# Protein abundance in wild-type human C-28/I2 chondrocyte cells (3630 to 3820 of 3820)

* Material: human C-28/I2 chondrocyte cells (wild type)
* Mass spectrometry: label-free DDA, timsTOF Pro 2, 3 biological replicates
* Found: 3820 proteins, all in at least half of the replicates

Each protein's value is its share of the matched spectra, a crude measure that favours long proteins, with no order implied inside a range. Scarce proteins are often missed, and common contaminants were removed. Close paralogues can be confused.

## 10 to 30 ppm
AAGAB (Alpha- and gamma-adaptin-binding protein p34) [Q6PD74]; ACSF3 (Malonate--CoA ligase ACSF3, mitochondrial) [Q4G176]; ACSS2 (Acetyl-coenzyme A synthetase, cytoplasmic) [Q9NR19]; ACTR1B (Beta-centractin) [P42025]; ALG3 (Dol-P-Man:Man(5)GlcNAc(2)-PP-Dol alpha-1,3-mannosyltransferase) [Q92685]; AMFR (E3 ubiquitin-protein ligase AMFR) [Q9UKV5]; APOL2 (Apolipoprotein L2) [Q9BQE5]; ARIH1 (E3 ubiquitin-protein ligase ARIH1) [Q9Y4X5]; ARL2BP (ADP-ribosylation factor-like protein 2-binding protein) [Q9Y2Y0]; ATF7IP (Activating transcription factor 7-interacting protein 1) [Q6VMQ6]; ATG7 (Ubiquitin-like modifier-activating enzyme ATG7) [O95352]; ATPAF1 (ATP synthase mitochondrial F1 complex assembly factor 1) [Q5TC12]; B4GALT1 (Beta-1,4-galactosyltransferase 1) [P15291]; BET1 (BET1 homolog) [O15155]; BPHL (Serine hydrolase BPHL) [Q86WA6]; BTAF1 (TATA-binding protein-associated factor 172) [O14981]; C19orf47 (Uncharacterized protein C19orf47) [Q8N9M1]; C1orf122 (Uncharacterized protein C1orf122) [Q6ZSJ8]; C2CD5 (C2 domain-containing protein 5) [Q86YS7]; CAMK1 (Calcium/calmodulin-dependent protein kinase type 1) [Q14012]; CANT1 (Soluble calcium-activated nucleotidase 1) [Q8WVQ1]; CARS2 (Probable cysteine--tRNA ligase, mitochondrial) [Q9HA77]; CASC3 (Protein CASC3) [O15234].
CASP7 (Caspase-7) [P55210]; CBS (Cystathionine beta-synthase) [P35520]; CCDC25 (Coiled-coil domain-containing protein 25) [Q86WR0]; CCDC43 (Coiled-coil domain-containing protein 43) [Q96MW1]; CCDC6 (Coiled-coil domain-containing protein 6) [Q16204]; CCNDBP1 (Cyclin-D1-binding protein 1) [O95273]; CD70 (CD70 antigen) [P32970]; CDC123 (Translation initiation factor eIF2 assembly protein) [O75794]; CDC25C (M-phase inducer phosphatase 3) [P30307]; CDC42EP4 (Cdc42 effector protein 4) [Q9H3Q1]; CDC42SE2 (CDC42 small effector protein 2) [Q9NRR3]; CEP41 (Centrosomal protein of 41 kDa) [Q9BYV8]; CLCN7/PIPOX (H(+)/Cl(-) exchange transporter 7) [P51798]; CLPP (ATP-dependent Clp protease proteolytic subunit, mitochondrial) [Q16740]; COG6 (Conserved oligomeric Golgi complex subunit 6) [Q9Y2V7]; COIL (Coilin) [P38432]; COL7A1 (Collagen alpha-1(VII) chain) [Q02388]; COMMD1 (COMM domain-containing protein 1) [Q8N668]; CORO1A (Coronin-1A) [P31146]; CTDP1 (RNA polymerase II subunit A C-terminal domain phosphatase) [Q9Y5B0]; DCP1A (mRNA-decapping enzyme 1A) [Q9NPI6]; DCTPP1 (dCTP pyrophosphatase 1) [Q9H773]; DGUOK (Deoxyguanosine kinase, mitochondrial) [Q16854].
DLGAP4 (Disks large-associated protein 4) [Q9Y2H0]; DMAP1 (DNA methyltransferase 1-associated protein 1) [Q9NPF5]; DNLZ (DNL-type zinc finger protein) [Q5SXM8]; DNM3 (Dynamin-3) [Q9UQ16]; DST (Dystonin) [Q03001]; DUS2 (tRNA-dihydrouridine(20) synthase [NAD(P)+]-like) [Q9NX74]; ELP2 (Elongator complex protein 2) [Q6IA86]; EPM2AIP1 (EPM2A-interacting protein 1) [Q7L775]; ERGIC3 (Endoplasmic reticulum-Golgi intermediate compartment protein 3) [Q9Y282]; ERI1 (3'-5' exoribonuclease 1) [Q8IV48]; FAM32A (Protein FAM32A) [Q9Y421]; FAM3C (Protein FAM3C) [Q92520]; FBXL12 (F-box/LRR-repeat protein 12) [Q9NXK8]; FBXO22 (F-box only protein 22) [Q8NEZ5]; FNBP4 (Formin-binding protein 4) [Q8N3X1]; FNTA (Protein farnesyltransferase/geranylgeranyltransferase type-1 subunit alpha) [P49354]; FUCA1 (Tissue alpha-L-fucosidase) [P04066]; GGA1 (ADP-ribosylation factor-binding protein GGA1) [Q9UJY5]; GNAQ (Guanine nucleotide-binding protein G(q) subunit alpha) [P50148]; GPAA1 (GPI-anchor transamidase component GPAA1) [O43292]; GPATCH1 (G patch domain-containing protein 1) [Q9BRR8]; GSTT1 (Glutathione S-transferase theta-1) [P30711]; GSTZ1 (Maleylacetoacetate isomerase) [O43708].
GTF2H4 (General transcription factor IIH subunit 4) [Q92759]; H6PD (GDH/6PGL endoplasmic bifunctional protein) [O95479]; HDHD5 (Haloacid dehalogenase-like hydrolase domain-containing 5) [Q9BXW7]; HIRIP3 (HIRA-interacting protein 3) [Q9BW71]; HK2 (Hexokinase-2) [P52789]; HMBS (Porphobilinogen deaminase) [P08397]; HSPA4L (Heat shock 70 kDa protein 4L) [O95757]; INCENP (Inner centromere protein) [Q9NQS7]; INTS9 (Integrator complex subunit 9) [Q9NV88]; JMJD6 (Bifunctional arginine demethylase and lysyl-hydroxylase JMJD6) [Q6NYC1]; KANSL3 (KAT8 regulatory NSL complex subunit 3) [Q9P2N6]; KIF14 (Kinesin-like protein KIF14) [Q15058]; KIN (DNA/RNA-binding protein KIN17) [O60870]; KIRREL1 (Kin of IRRE-like protein 1) [Q96J84]; L3HYPDH (Trans-3-hydroxy-L-proline dehydratase) [Q96EM0]; LRBA (Lipopolysaccharide-responsive and beige-like anchor protein) [P50851]; LRRC8E (Volume-regulated anion channel subunit LRRC8E) [Q6NSJ5]; LSR (Lipolysis-stimulated lipoprotein receptor) [Q86X29]; LTV1 (Protein LTV1 homolog) [Q96GA3]; MAP1LC3B2/MAP1LC3B (Microtubule-associated protein 1 light chain 3 beta 2) [A6NCE7]; MAP2K3 (Dual specificity mitogen-activated protein kinase kinase 3) [P46734]; MED24 (Mediator of RNA polymerase II transcription subunit 24) [O75448]; MFN1 (Mitofusin-1) [Q8IWA4].
MIF4GD (MIF4G domain-containing protein) [A9UHW6]; MMS22L (Protein MMS22-like) [Q6ZRQ5]; MRPS15 (Small ribosomal subunit protein uS15m) [P82914]; MTIF2 (Translation initiation factor IF-2, mitochondrial) [P46199]; MVD (Diphosphomevalonate decarboxylase) [P53602]; MYO18A (Unconventional myosin-XVIIIa) [Q92614]; NAA35 (N-alpha-acetyltransferase 35, NatC auxiliary subunit) [Q5VZE5]; NAGLU (Alpha-N-acetylglucosaminidase) [P54802]; NARS2 (Asparaginyl-tRNA synthetase) [Q96I59]; NCAM1 (Neural cell adhesion molecule 1) [P13591]; NF1 (Neurofibromin) [P21359]; NFU1 (NFU1 iron-sulfur cluster scaffold homolog, mitochondrial) [Q9UMS0]; NFXL1 (NF-X1-type zinc finger protein NFXL1) [Q6ZNB6]; NHLRC3 (NHL repeat-containing protein 3) [Q5JS37]; NKIRAS2 (NF-kappa-B inhibitor-interacting Ras-like protein 2) [Q9NYR9]; NSD2 (Histone-lysine N-methyltransferase NSD2) [O96028]; NSRP1 (Nuclear speckle splicing regulatory protein 1) [Q9H0G5]; NT5C (5'(3')-deoxyribonucleotidase, cytosolic type) [Q8TCD5]; NUB1 (NEDD8 ultimate buster 1) [Q9Y5A7]; NUDT16 (U8 snoRNA-decapping enzyme) [Q96DE0]; PACSIN2 (Protein kinase C and casein kinase substrate in neurons protein 2) [Q9UNF0]; PALS2 (Protein PALS2) [Q9NZW5]; PARP14 (Protein mono-ADP-ribosyltransferase PARP14) [Q460N5].
PCCB (Propionyl-CoA carboxylase beta chain, mitochondrial) [P05166]; PDIA5 (Protein disulfide-isomerase A5) [Q14554]; PEF1 (Peflin) [Q9UBV8]; PFDN1 (Prefoldin subunit 1) [O60925]; PFDN5 (Prefoldin subunit 5) [Q99471]; PHLDA2 (Pleckstrin homology-like domain family A member 2) [Q53GA4]; PIP4K2C (Phosphatidylinositol 5-phosphate 4-kinase type-2 gamma) [Q8TBX8]; PLEKHG3 (Pleckstrin homology domain-containing family G member 3) [A1L390]; POFUT2 (GDP-fucose protein O-fucosyltransferase 2) [Q9Y2G5]; POMK (Protein O-mannose kinase) [Q9H5K3]; POP4 (Ribonuclease P protein subunit p29) [O95707]; PPM1A (Protein phosphatase 1A) [P35813]; PPOX (Protoporphyrinogen oxidase) [P50336]; PRAF2 (PRA1 family protein 2) [O60831]; PRKACB (cAMP-dependent protein kinase catalytic subunit beta) [P22694]; PROCR (Endothelial protein C receptor) [Q9UNN8]; PTOV1 (Prostate tumor-overexpressed gene 1 protein) [Q86YD1]; PTPN9 (Tyrosine-protein phosphatase non-receptor type 9) [P43378]; PTPRS (Receptor-type tyrosine-protein phosphatase S) [Q13332]; PUM2 (Pumilio homolog 2) [Q8TB72]; RAB4A (Ras-related protein Rab-4A) [P20338]; RABGGTB (Geranylgeranyl transferase type-2 subunit beta) [P53611]; RASAL2 (Ras GTPase-activating protein nGAP) [Q9UJF2].
RBM38 (RNA-binding protein 38) [Q9H0Z9]; RELCH (RAB11-binding protein RELCH) [Q9P260]; RIPK1 (Receptor-interacting serine/threonine-protein kinase 1) [Q13546]; RNF113A (E3 ubiquitin-protein ligase RNF113A) [O15541]; RPL22L1 (Ribosomal protein eL22-like) [Q6P5R6]; RTN1 (Reticulon-1) [Q16799]; RUSF1 (RUS family member 1) [Q96GQ5]; RXRA/RXRB/RXRG (Retinoic acid receptor RXR-alpha) [P19793]; SCO2 (Protein SCO2 homolog, mitochondrial) [O43819]; SETD7 (Histone-lysine N-methyltransferase SETD7) [Q8WTS6]; SHCBP1 (SHC SH2 domain-binding protein 1) [Q8NEM2]; SKP2 (S-phase kinase-associated protein 2) [Q13309]; SLC27A4 (Long-chain fatty acid transport protein 4) [Q6P1M0]; SLMAP (Sarcolemmal membrane-associated protein) [Q14BN4]; SMYD2 (N-lysine methyltransferase SMYD2) [Q9NRG4]; SPAG5 (Sperm-associated antigen 5) [Q96R06]; SPEN (Msx2-interacting protein) [Q96T58]; SRR (Serine racemase) [Q9GZT4]; STARD7 (StAR-related lipid transfer protein 7, mitochondrial) [Q9NQZ5]; SYVN1 (E3 ubiquitin-protein ligase synoviolin) [Q86TM6]; SZRD1 (SUZ RNA-binding domain-containing) [Q7Z422]; TAB1 (TGF-beta-activated kinase 1 and MAP3K7-binding protein 1) [Q15750]; TACC1 (Transforming acidic coiled-coil-containing protein 1) [O75410].
THG1L (Probable tRNA(His) guanylyltransferase) [Q9NWX6]; THOC7 (THO complex subunit 7) [Q6I9Y2]; TIMM17B (Mitochondrial import inner membrane translocase subunit Tim17-B) [O60830]; TK2 (Thymidine kinase 2, mitochondrial) [O00142]; TMEM115 (Transmembrane protein 115) [Q12893]; TMEM256 (Transmembrane protein 256) [Q8N2U0]; TMEM87A (Transmembrane protein 87A) [Q8NBN3]; TMX2 (Thioredoxin-related transmembrane protein 2) [Q9Y320]; TNRC6B (Trinucleotide repeat-containing gene 6B protein) [Q9UPQ9]; TRIM33 (E3 ubiquitin-protein ligase TRIM33) [Q9UPN9]; TRIM56 (E3 ubiquitin-protein ligase TRIM56) [Q9BRZ2]; TRIOBP (TRIO and F-actin-binding protein) [Q9H2D6]; TSEN15 (tRNA-splicing endonuclease subunit Sen15) [Q8WW01]; TTC33 (Tetratricopeptide repeat protein 33) [Q6PID6]; TXNDC9 (Thioredoxin domain-containing protein 9) [O14530]; UBAC2 (Ubiquitin-associated domain-containing protein 2) [Q8NBM4]; UCKL1 (Uridine-cytidine kinase-like 1) [Q9NWZ5]; UTP25 (U3 small nucleolar RNA-associated protein 25 homolog) [Q68CQ4]; VANGL1 (Vang-like protein 1) [Q8TAA9]; VCPIP1 (Deubiquitinating protein VCPIP1) [Q96JH7]; VMP1 (Vacuole membrane protein 1) [Q96GC9]; VPS26C (Vacuolar protein sorting-associated protein 26C) [O14972]; VPS36 (Vacuolar protein-sorting-associated protein 36) [Q86VN1].
VPS37A (Vacuolar protein sorting-associated protein 37A) [Q8NEZ2]; WDR48 (WD repeat-containing protein 48) [Q8TAF3]; WDR62 (WD repeat-containing protein 62) [O43379]; YJU2 (Splicing factor YJU2) [Q9BW85]; ZNF629 (Zinc finger protein 629) [Q9UEG4]; ZNF687 (Zinc finger protein 687) [Q8N1G0]; ZNRD2 (Protein ZNRD2) [O60232].